Homo sapiens CLCN4 (H(+)/Cl(-) exchange transporter 4)

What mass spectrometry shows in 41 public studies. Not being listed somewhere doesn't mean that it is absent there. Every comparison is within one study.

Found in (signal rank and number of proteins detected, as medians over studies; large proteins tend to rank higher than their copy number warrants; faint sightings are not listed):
  iPSC-derived dopaminergic neurons | no. 1800 of 8800 (1 study)
  frontal cortex | no. 1700 of 4100 (1 study)
  white matter | no. 2300 of 6900 (1 study)
  hippocampal graft (Homo sapiens with Mus musculus) | no. 2500 of 7600 (1 study)
  platelets | no. 1800 of 3500 (3 studies, 1100 to 2200)
  cerebral cortex | no. 2400 of 5500 (3 studies, 1200 to 3000)
  blood platelets | no. 2000 of 3700 (2 studies, 1800 to 2200)
  blood | no. 2200 of 3400 (1 study)
  KCNR cells | no. 3600 of 8700 (1 study)
  iPSC-derived cortical neurons | no. 2700 of 4600 (1 study)
  hippocampus | no. 2900 of 5300 (1 study)
  iPSC-derived neurons | no. 3400 of 6900 (3 studies, 3400 to 3900)
  CA1 region of hippocampus | no. 3000 of 5300 (1 study)
  entorhinal cortex | no. 2900 of 4800 (1 study)
  substantia nigra | no. 3200 of 5000 (2 studies, 2900 to 3400)
  prefrontal cortex | no. 4400 of 8500 (1 study)
  temporal cortex | no. 3600 of 5300 (1 study)
  cortical organoids | no. 3900 of 6100 (1 study)
  SH-SY5Y cells | no. 4800 of 8700 (1 study)
  induced neurons | no. 4500 of 7600 (3 studies, 2200 to 4900)
  iPSC-derived midbrain dopaminergic neurons | no. 4400 of 6800 (2 studies, 4400 to 4500)
  MAST109 cells | no. 5000 of 8700 (1 study)
  PC-3 cells | no. 6000 of 9000 (1 study)

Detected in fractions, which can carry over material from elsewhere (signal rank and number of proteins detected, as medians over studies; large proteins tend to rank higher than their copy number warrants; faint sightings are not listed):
  A549 cells, late endosomes (Homo sapiens with Influenza A virus) | no. 1300 of 7200 (1 study)
  retinal pigment epithelium, mitochondria-enriched fraction | no. 1200 of 4100 (1 study)
  A549 cells, early endosomes (Homo sapiens with Influenza A virus) | no. 2000 of 7400 (1 study)

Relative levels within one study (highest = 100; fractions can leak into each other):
  MDA-MB-231 cells 100, HCC1937 cells 46, BT-549 cells 39, MDA-MB-468 cells 37, down to HCC1599 cells 32

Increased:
  human Calu-3 lung adenocarcinoma cells | alpha variant SARS-CoV-2 (7 days) vs not infected | 1.5x (n=3)
  patient-derived GNS166 glioma stem cells cultured as adherent neural stem cell cultures | 5 µM FRB44 vs untreated | quantified only in FRB44 (n=4)
  patient-derived GNS166 glioma stem cells cultured as adherent neural stem cell cultures | 5 µM FRB56 vs untreated | quantified only in FRB56 (n=4)
  human hiPSC-derived Ngn2-induced neurons vs human hiPSCs | Ngn2-induced neurons (18 days) vs hiPSCs | 6.3x (n=2)
  H9 human embryonic stem cells differentiating into induced neurons by NGN2 induction | day 1 vs day 0 of neuronal differentiation | 2.1x (n=2)
  H9 human embryonic stem cells differentiating into induced neurons by NGN2 induction | day 2 vs day 0 of neuronal differentiation | 2.5x (n=2)
  H9 human embryonic stem cells differentiating into induced neurons by NGN2 induction | day 4 vs day 0 of neuronal differentiation | 2.1x (n=2)
  H9 human embryonic stem cells differentiating into induced neurons by NGN2 induction | day 6 vs day 0 of neuronal differentiation | 2.1x (n=2); this study has 3 more such comparisons
  human iPSC-derived NGN2-induced glial-free excitatory neurons (igNeurons) differentiated from iPSCs | 9 days of differentiation vs undifferentiated iPSCs | quantified only in Day 9 (n=3)
  human iPSC-derived NGN2-induced glial-free excitatory neurons (igNeurons) differentiated from iPSCs | day 40 neurons vs undifferentiated iPSCs | quantified only in Day 40 (n=3)
  human iPSC-derived cells carrying doxycycline-inducible NGN2, cultured feeder-free | day 7 of neuronal induction vs undifferentiated iPSCs | quantified only in Day 7 neurons (n=3)
  human iPSC-derived cells carrying doxycycline-inducible NGN2, cultured feeder-free | day 14 of neuronal induction vs undifferentiated iPSCs | quantified only in Day 14 neurons (n=3)
  human KOLF2.1J iPSCs differentiated into neurons in culture | day 7 of neuronal differentiation vs undifferentiated iPSCs | 16x (n=5)
  human KOLF2.1J iPSCs differentiated into neurons in culture | day 10 of neuronal differentiation vs undifferentiated iPSCs | 21x (n=5)
  human KOLF2.1J iPSCs differentiated into neurons in culture | day 14 of neuronal differentiation vs undifferentiated iPSCs | 28x (n=5)
  human KOLF2.1J iPSCs differentiated into neurons in culture | day 21 of neuronal differentiation vs undifferentiated iPSCs | 32x (n=5)
  human KOLF2.1J iPSCs differentiated into neurons in culture | day 28 of neuronal differentiation vs undifferentiated iPSCs | 32x (n=5)
  human OCI-Ly18 diffuse large B cell lymphoma cells | EZH2 inhibitor vs DMSO | 1.6x (n=4)
  human OCI-Ly18 diffuse large B cell lymphoma cells | DOT1L inhibitor plus EZH2 inhibitor vs DMSO | 1.8x (n=4)
  intact dorsal forebrain-enriched telencephalic organoids grown from human H9 embryonic stem cells | day 60 vs day 40 | 1.3x (n=3)
  intact dorsal forebrain-enriched telencephalic organoids grown from human H9 embryonic stem cells | day 90 vs day 60 | 1.4x (n=3)

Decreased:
  FACS-sorted erythroid cells from in vitro differentiation of human CD34+ hematopoietic stem and progenitor cells | orthochromatic stage vs polychromatophilic stage | quantified only in Poly (n=4)

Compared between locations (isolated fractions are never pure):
  Homo sapiens A549 cells | late vs early endosomes, infected without amphotericin B | 1.8x higher (n=3)
  cortical brain tissue of healthy adult humans | isolated cerebral vessels vs bulk cortical tissue | 4.8x lower (n=4)

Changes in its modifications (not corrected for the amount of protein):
  K659 ubiquitylation (GlyGly on lysine) (P51793): left atrial appendage tissue of patients undergoing cardiac valve surgery | atrial fibrillation vs sinus rhythm | 1.7x higher (n=3)